**HexCer 18:2;O2/22:0**

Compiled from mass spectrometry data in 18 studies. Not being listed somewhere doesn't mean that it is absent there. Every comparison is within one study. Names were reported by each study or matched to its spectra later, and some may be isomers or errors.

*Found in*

- blood plasma (Homo sapiens); 5 studies
- blood plasma (Mus musculus); 4 studies
- cerebellum (Mus musculus); 2 studies
- medulla (Mus musculus); 2 studies
- midbrain (Mus musculus); 2 studies
- pons (Mus musculus); 2 studies
- thalamus (Mus musculus); 2 studies
- melanoma xenograft tumor (Homo sapiens with Mus musculus); 1 study
- superior frontal white matter (Homo sapiens); 1 study
- superior parietal white matter (Homo sapiens); 1 study
- feces (Homo sapiens); 1 study
- HT-1080 cells (Homo sapiens); 1 study
- brain (Mesocricetus auratus); 1 study
- cerebral cortex (Mus musculus); 1 study
- hippocampus (Mus musculus); 1 study
- hypothalamus (Mus musculus); 1 study
- olfactory bulb (Mus musculus); 1 study
- basal ganglia (Mus musculus); 1 study
- liver (Mus musculus); 1 study
- heart ventricle (Mus musculus); 1 study
- mPDAC1 cells (Mus musculus); 1 study
- pancreatic cancer cells (Mus musculus); 1 study

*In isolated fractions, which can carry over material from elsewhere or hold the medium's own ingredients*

- kidney cortex, mitochondria (Rattus norvegicus); 1 study

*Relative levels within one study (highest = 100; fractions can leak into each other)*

- Mus musculus: medulla 100, pons 95, thalamus 88, basal ganglia 68, down to olfactory bulb 30

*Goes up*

- atria of approximately 20-week-old female FVB/N mice | dnPI3K transgene (homozygous) vs non-transgenic, females | 2.4× (n=10)
- atria of approximately 20-week-old female FVB/N mice | dnPI3K transgene (heterozygous) vs non-transgenic, females | 2.1× (n=10)
- atria of approximately 20-week-old male FVB/N mice | dnPI3K transgene (heterozygous) vs non-transgenic, males | 2.2× (n=10)
- KrasG12D; Trp53-null mouse pancreatic ductal adenocarcinoma cells (mPDAC1) cultured in RPMI-1640 | lipid-depleted vs lipid-replete serum, in RPMI | 2.5× (n=3)
- ventricles of approximately 20-week-old female FVB/N mice | dnPI3K transgene (homozygous) vs non-transgenic, females | 2.8× (n=11)
- ventricles of approximately 20-week-old female FVB/N mice | dnPI3K transgene (heterozygous) vs non-transgenic, females | 2.2× (n=10)
- ventricles of approximately 20-week-old male FVB/N mice | dnPI3K transgene (homozygous) vs non-transgenic, males | 2.4× (n=7)
- ventricles of approximately 20-week-old male FVB/N mice | dnPI3K transgene (heterozygous) vs non-transgenic, males | 1.9× (n=10)

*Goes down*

- blood plasma of 26-week-old female mice | alkylglycerol diet vs standard chow, in non-transgenic mice | 2.2× (n=11)
- blood plasma of adult male FVB/NJ mice | streptozotocin-induced diabetes (16 weeks) vs non-diabetic vehicle | 4.1× (n=6)